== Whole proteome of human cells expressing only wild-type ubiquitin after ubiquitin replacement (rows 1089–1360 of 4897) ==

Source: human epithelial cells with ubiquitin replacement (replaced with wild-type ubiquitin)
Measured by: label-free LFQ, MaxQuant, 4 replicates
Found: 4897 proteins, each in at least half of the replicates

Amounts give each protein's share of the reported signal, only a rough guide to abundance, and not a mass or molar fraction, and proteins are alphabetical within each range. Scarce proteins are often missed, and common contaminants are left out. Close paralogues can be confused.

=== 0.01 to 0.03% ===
gene,accession,protein_name
ACADM,P11310,"Medium-chain specific acyl-CoA dehydrogenase, mitochondrial"
ADSL,P30566,Adenylosuccinate lyase
AK4,P27144,"Adenylate kinase 4, mitochondrial"
AKR1A1,P14550,Aldo-keto reductase family 1 member A1
ALDH2,P05091,"Aldehyde dehydrogenase, mitochondrial"
AMPD2,Q01433,AMP deaminase 2
ANXA11,P50995,Annexin A11
ANXA7,P20073,Annexin A7
APOL2,Q9BQE5,Apolipoprotein L2
AQR,O60306,RNA helicase aquarius
ARHGAP1,Q07960,Rho GTPase-activating protein 1
ARPC3,O15145,Actin-related protein 2/3 complex subunit 3
ATP5F1D,P30049,"ATP synthase F(1) complex subunit delta, mitochondrial"
AUP1,Q9Y679,Lipid droplet-regulating VLDL assembly factor AUP1
BCCIP,Q9P287,BRCA2 and CDKN1A-interacting protein
CALB2,P22676,Calretinin
CAPN1,P07384,Calpain-1 catalytic subunit
CCDC124,Q96CT7,Coiled-coil domain-containing protein 124
CCDC86,Q9H6F5,Coiled-coil domain-containing protein 86
CCNB1,P14635,G2/mitotic-specific cyclin-B1
CD151,P48509,CD151 antigen
CD81,P60033,CD81 antigen
CDC37,Q16543,Hsp90 co-chaperone Cdc37
CNN2,Q99439,Calponin-2
CNPY2,Q9Y2B0,Protein canopy homolog 2
COPS2,P61201,COP9 signalosome complex subunit 2
COPS3,Q9UNS2,COP9 signalosome complex subunit 3
COX6B1,P14854,Cytochrome c oxidase subunit 6B1
CPSF1,Q10570,Cleavage and polyadenylation specificity factor subunit 1
CROCC,Q5TZA2,Rootletin
CRYZ,Q08257,Quinone oxidoreductase
CSRP1,P21291,Cysteine and glycine-rich protein 1
CSTF3,Q12996,Cleavage stimulation factor subunit 3
CTBP2,P56545,C-terminal-binding protein 2
CTNNB1,P35222,Catenin beta-1
CTSD,P07339,Cathepsin D
CUL4B,Q13620,Cullin-4B
CYP51A1,Q16850,Lanosterol 14-alpha demethylase
DAG1,Q14118,Dystroglycan 1
DAZAP1,Q96EP5,DAZ-associated protein 1
DDX20,Q9UHI6,Probable ATP-dependent RNA helicase DDX20
DDX23,Q9BUQ8,Probable ATP-dependent RNA helicase DDX23
DDX54,Q8TDD1,ATP-dependent RNA helicase DDX54
DERL1,Q9BUN8,Derlin-1
DHRS7,Q9Y394,Dehydrogenase/reductase SDR family member 7
DIABLO,Q9NR28,Diablo IAP-binding mitochondrial protein
DIMT1,Q9UNQ2,Dimethyladenosine transferase
DNAJC10,Q8IXB1,DnaJ homolog subfamily C member 10
DPY30,Q9C005,Protein dpy-30 homolog
DRG1,Q9Y295,Developmentally-regulated GTP-binding protein 1
DSG2,Q14126,Desmoglein-2
EIF3K,Q9UBQ5,Eukaryotic translation initiation factor 3 subunit K
EIF4E,P06730,Eukaryotic translation initiation factor 4E
EMC1,Q8N766,ER membrane protein complex subunit 1
ENAH,Q8N8S7,Protein enabled homolog
EPB41L3,Q9Y2J2,Band 4.1-like protein 3
ESD,P10768,S-formylglutathione hydrolase
EXOSC2,Q13868,Exosome complex component RRP4
EXOSC4,Q9NPD3,Exosome complex component RRP41
FADS2,O95864,Acyl-CoA 6-desaturase
FAM136A,Q96C01,Protein FAM136A
FKBP10,Q96AY3,Peptidyl-prolyl cis-trans isomerase FKBP10
FOXK1,P85037,Forkhead box protein K1
FUBP3,Q96I24,Far upstream element-binding protein 3
GALNT2,Q10471,Polypeptide N-acetylgalactosaminyltransferase 2
GET3,O43681,ATPase GET3
GFM1,Q96RP9,"Elongation factor G, mitochondrial"
GLG1,Q92896,Golgi apparatus protein 1
GNL2,Q13823,Nucleolar GTP-binding protein 2
GPS1,Q13098,COP9 signalosome complex subunit 1
GRB2,P62993,Growth factor receptor-bound protein 2
H1-10,Q92522,Histone H1.10
H2AX,P16104,Histone H2AX
IDH1,O75874,Isocitrate dehydrogenase [NADP] cytoplasmic
IDH3B,O43837,"Isocitrate dehydrogenase [NAD] subunit beta, mitochondrial"
IFI16,Q16666,Gamma-interferon-inducible protein 16
IGF2R,P11717,Cation-independent mannose-6-phosphate receptor
ITGA5,P08648,Integrin alpha-5
ITGA6,P23229,Integrin alpha-6
ITGAV,P06756,Integrin alpha-V
KIF2A,O00139,Kinesin-like protein KIF2A
KIF5B,P33176,Kinesin-1 heavy chain
L2HGDH,Q9H9P8,"L-2-hydroxyglutarate dehydrogenase, mitochondrial"
LACTB,P83111,"Serine beta-lactamase-like protein LACTB, mitochondrial"
LAMP2,P13473,Lysosome-associated membrane glycoprotein 2
LARP4,Q71RC2,La-related protein 4
LTA4H,P09960,Leukotriene A-4 hydrolase
ME2,P23368,"NAD-dependent malic enzyme, mitochondrial"
MMS19,Q96T76,MMS19 nucleotide excision repair protein homolog
MRE11,P49959,Double-strand break repair protein MRE11
MRPL15,Q9P015,Large ribosomal subunit protein uL15m
MRPL19,P49406,Large ribosomal subunit protein bL19m
MRPL37,Q9BZE1,Large ribosomal subunit protein mL37
MRPL38,Q96DV4,Large ribosomal subunit protein mL38
MRPS2,Q9Y399,Small ribosomal subunit protein uS2m
MRPS28,H0YC42,
MRPS34,P82930,Small ribosomal subunit protein mS34
MRPS35,P82673,Small ribosomal subunit protein mS35
MYH10,P35580,Myosin-10
MYO1B,O43795,Unconventional myosin-Ib
NCAPG,Q9BPX3,Condensin complex subunit 3
NCBP1,Q09161,Nuclear cap-binding protein subunit 1
NDUFA13,Q9P0J0,NADH dehydrogenase [ubiquinone] 1 alpha subcomplex subunit 13
NDUFA5,Q16718,NADH dehydrogenase [ubiquinone] 1 alpha subcomplex subunit 5
NDUFA8,P51970,NADH dehydrogenase [ubiquinone] 1 alpha subcomplex subunit 8
NDUFB10,O96000,NADH dehydrogenase [ubiquinone] 1 beta subcomplex subunit 10
NDUFV1,P49821,"NADH dehydrogenase [ubiquinone] flavoprotein 1, mitochondrial"
NEDD4,P46934,E3 ubiquitin-protein ligase NEDD4
NELFB,Q8WX92,Negative elongation factor B
NIPSNAP1,Q9BPW8,Protein NipSnap homolog 1
NOB1,Q9ULX3,RNA-binding protein NOB1
NOL10,Q9BSC4,Nucleolar protein 10
NOP16,Q9Y3C1,Nucleolar protein 16
NPC2,P61916,NPC intracellular cholesterol transporter 2
NPM3,O75607,Nucleoplasmin-3
NUP153,P49790,Nuclear pore complex protein Nup153
NUP85,Q9BW27,Nuclear pore complex protein Nup85
OXCT1,P55809,"Succinyl-CoA:3-ketoacid coenzyme A transferase 1, mitochondrial"
PALLD,Q8WX93,Palladin
PCMT1,P22061,Protein-L-isoaspartate(D-aspartate) O-methyltransferase
PCNP,Q8WW12,PEST proteolytic signal-containing nuclear protein
PDAP1,Q13442,28 kDa heat- and acid-stable phosphoprotein
PDE12,Q6L8Q7,"2',5'-phosphodiesterase 12"
PDLIM4,P50479,PDZ and LIM domain protein 4
PDLIM7,Q9NR12,PDZ and LIM domain protein 7
PDS5B,Q9NTI5,Sister chromatid cohesion protein PDS5 homolog B
PFN2,P35080,Profilin-2
PLAA,Q9Y263,Phospholipase A-2-activating protein
PLOD1,Q02809,"Procollagen-lysine,2-oxoglutarate 5-dioxygenase 1"
PLRG1,O43660,Pleiotropic regulator 1
PLXNB2,O15031,Plexin-B2
PNO1,Q9NRX1,RNA-binding protein PNO1
POLDIP2,Q9Y2S7,Polymerase delta-interacting protein 2
POLR2A,P24928,DNA-directed RNA polymerase II subunit RPB1
PPP1R12A,O14974,Protein phosphatase 1 regulatory subunit 12A
PPP2R2A,P63151,Serine/threonine-protein phosphatase 2A 55 kDa regulatory subunit B alpha isoform
PRMT5,O14744,Protein arginine N-methyltransferase 5
PRPF3,O43395,U4/U6 small nuclear ribonucleoprotein Prp3
PRPF31,Q8WWY3,U4/U6 small nuclear ribonucleoprotein Prp31
PRPF4,O43172,U4/U6 small nuclear ribonucleoprotein Prp4
PSMB7,Q99436,Proteasome subunit beta type-7
PWP2,Q15269,Periodic tryptophan protein 2 homolog
RAB35,Q15286,Ras-related protein Rab-35
RAB6A,P20340,Ras-related protein Rab-6A
RACGAP1,Q9H0H5,Rac GTPase-activating protein 1
RBBP7,Q16576,Histone-binding protein RBBP7
RBM12B,Q8IXT5,RNA-binding protein 12B
RBM19,Q9Y4C8,Probable RNA-binding protein 19
RCC2,Q9P258,Protein RCC2
REEP5,Q00765,Receptor expression-enhancing protein 5
RFC2,P35250,Replication factor C subunit 2
RFC3,P40938,Replication factor C subunit 3
RPA1,P27694,Replication protein A 70 kDa DNA-binding subunit
RPA2,P15927,Replication protein A 32 kDa subunit
S100A13,Q99584,Protein S100-A13
SDAD1,Q9NVU7,Protein SDA1 homolog
SEC23A,Q15436,Protein transport protein Sec23A
SEC24C,P53992,Protein transport protein Sec24C
SF3B6,Q9Y3B4,Splicing factor 3B subunit 6
SFXN3,Q9BWM7,Sideroflexin-3
SLC25A1,P53007,"Tricarboxylate transport protein, mitochondrial"
SLC2A1,P11166,"Solute carrier family 2, facilitated glucose transporter member 1"
SMARCA1,P28370,SWI/SNF-related matrix-associated actin-dependent regulator of chromatin subfamily A member 1
SMARCD2,Q92925,SWI/SNF-related matrix-associated actin-dependent regulator of chromatin subfamily D member 2
SMARCE1,Q969G3,SWI/SNF-related matrix-associated actin-dependent regulator of chromatin subfamily E member 1
SNRNP40,Q96DI7,U5 small nuclear ribonucleoprotein 40 kDa protein
SORD,Q00796,Sorbitol dehydrogenase
SPATS2L,Q9NUQ6,SPATS2-like protein
SRP9,P49458,Signal recognition particle 9 kDa protein
SRSF11,Q05519,Serine/arginine-rich splicing factor 11
SRSF5,Q13243,Serine/arginine-rich splicing factor 5
STAT1,P42224,Signal transducer and activator of transcription 1-alpha/beta
STT3A,P46977,Dolichyl-diphosphooligosaccharide--protein glycosyltransferase subunit STT3A
SUPT5H,O00267,Transcription elongation factor SPT5
SYNJ2BP,P57105,Synaptojanin-2-binding protein
TBL3,Q12788,Transducin beta-like protein 3
TECR,Q9NZ01,Very-long-chain enoyl-CoA reductase
THOC2,Q8NI27,THO complex subunit 2
THY1,P04216,Thy-1 membrane glycoprotein
TIMM9,Q9Y5J7,Mitochondrial import inner membrane translocase subunit Tim9
TMEM109,Q9BVC6,Voltage-gated monoatomic cation channel TMEM109
TNPO3,Q9Y5L0,Transportin-3
TOMM20,Q15388,Mitochondrial import receptor subunit TOM20 homolog
TOMM22,Q9NS69,Mitochondrial import receptor subunit TOM22 homolog
TOR1AIP1,Q5JTV8,Torsin-1A-interacting protein 1
TP53BP1,Q12888,TP53-binding protein 1
TPM4,P67936,Tropomyosin alpha-4 chain
TRIM25,Q14258,E3 ubiquitin/ISG15 ligase TRIM25
TRIP10,Q15642,Cdc42-interacting protein 4
TRIP12,Q14669,E3 ubiquitin-protein ligase TRIP12
TRMT112,Q9UI30,Multifunctional methyltransferase subunit TRM112-like protein
TUBB2B,Q9BVA1,Tubulin beta-2B chain
TUBB4A,P04350,Tubulin beta-4A chain
TXN,P10599,Thioredoxin
UBA6,A0AVT1,Ubiquitin-like modifier-activating enzyme 6
UBE2I,P63279,SUMO-conjugating enzyme UBC9
UFD1,Q92890,Ubiquitin recognition factor in ER-associated degradation protein 1
UGP2,Q16851,UTP--glucose-1-phosphate uridylyltransferase
UTP25,Q68CQ4,U3 small nucleolar RNA-associated protein 25 homolog
VASP,P50552,Vasodilator-stimulated phosphoprotein
VAT1,Q99536,Synaptic vesicle membrane protein VAT-1 homolog
VRK1,Q99986,Serine/threonine-protein kinase VRK1
WDR18,Q9BV38,WD repeat-containing protein 18
YTHDF3,Q7Z739,YTH domain-containing family protein 3
YWHAH,Q04917,14-3-3 protein eta
ZC3H14,Q6PJT7,Zinc finger CCCH domain-containing protein 14
ZC3H15,Q8WU90,Zinc finger CCCH domain-containing protein 15
ZC3H18,Q86VM9,Zinc finger CCCH domain-containing protein 18
ZMPSTE24,O75844,CAAX prenyl protease 1 homolog
ZNF207,O43670,BUB3-interacting and GLEBS motif-containing protein ZNF207

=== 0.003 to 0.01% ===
gene_name,accession,description
ATL2,Q8NHH9,Atlastin-2
BAIAP2,Q9UQB8,BAR/IMD domain-containing adapter protein 2
BCAS2,O75934,Pre-mRNA-splicing factor SPF27
CAT,P04040,Catalase
CENPF,P49454,Centromere protein F
CHERP,Q8IWX8,Calcium homeostasis endoplasmic reticulum protein
CHP1,Q99653,Calcineurin B homologous protein 1
CORO1B,Q9BR76,Coronin-1B
CSNK1A1,P48729,Casein kinase I isoform alpha
CSNK2B,P67870,Casein kinase II subunit beta
CSTB,P04080,Cystatin-B
DCAF13,Q9NV06,DDB1- and CUL4-associated factor 13
DNAJB11,Q9UBS4,DnaJ homolog subfamily B member 11
DNM2,P50570,Dynamin-2
EIF4A2,Q14240,Eukaryotic initiation factor 4A-II
ELOB,Q15370,Elongin-B
FAM98A,Q8NCA5,Protein FAM98A
HEXA,P06865,Beta-hexosaminidase subunit alpha
HEXIM1,O94992,Protein HEXIM1
HIP1R,O75146,Huntingtin-interacting protein 1-related protein
JUP,P14923,Junction plakoglobin
KIF11,P52732,Kinesin-like protein KIF11
KRAS,P01116,GTPase KRas
MRPS25,P82663,Small ribosomal subunit protein mS25
MTAP,Q13126,S-methyl-5'-thioadenosine phosphorylase
NAA10,P41227,N-alpha-acetyltransferase 10
NAA50,Q9GZZ1,N-alpha-acetyltransferase 50
NCLN,Q969V3,BOS complex subunit NCLN
NGDN,Q8NEJ9,Neuroguidin
NLN,Q9BYT8,"Neurolysin, mitochondrial"
NOC4L,Q9BVI4,Nucleolar complex protein 4 homolog
PCK2,Q16822,"Phosphoenolpyruvate carboxykinase [GTP], mitochondrial"
PDCD5,O14737,Programmed cell death protein 5
PDCD6,O75340,Programmed cell death protein 6
PDXK,O00764,Pyridoxal kinase
PELO,Q9BRX2,Protein pelota homolog
POP1,Q99575,Ribonucleases P/MRP protein subunit POP1
PPT1,P50897,Palmitoyl-protein thioesterase 1
PRDX2,P32119,Peroxiredoxin-2
PYCR2,Q96C36,Pyrroline-5-carboxylate reductase 2
RBM27,Q9P2N5,RNA-binding protein 27
RIF1,Q5UIP0,Telomere-associated protein RIF1
RNPS1,Q15287,RNA-binding protein with serine-rich domain 1
RPRD1B,Q9NQG5,Regulation of nuclear pre-mRNA domain-containing protein 1B
RPS27L,Q71UM5,Ribosomal protein eS27-like
RTN3,O95197,Reticulon-3
SCP2,P22307,Sterol carrier protein 2
SDF2L1,Q9HCN8,Stromal cell-derived factor 2-like protein 1
SH3BGRL3,Q9H299,SH3 domain-binding glutamic acid-rich-like protein 3
SLC16A1,P53985,Monocarboxylate transporter 1
SNAP23,O00161,Synaptosomal-associated protein 23
SPCS2,Q15005,Signal peptidase complex subunit 2
SRP54,P61011,Signal recognition particle subunit SRP54
TMED9,Q9BVK6,Transmembrane emp24 domain-containing protein 9
TPP2,P29144,Tripeptidyl-peptidase 2
TSFM,P43897,"Elongation factor Ts, mitochondrial"
UBR5,O95071,E3 ubiquitin-protein ligase UBR5
UGGT1,Q9NYU2,UDP-glucose:glycoprotein glucosyltransferase 1
URB1,O60287,Nucleolar pre-ribosomal-associated protein 1
WDR3,Q9UNX4,WD repeat-containing protein 3
YTHDF2,Q9Y5A9,YTH domain-containing family protein 2
ZNF622,Q969S3,Cytoplasmic 60S subunit biogenesis factor ZNF622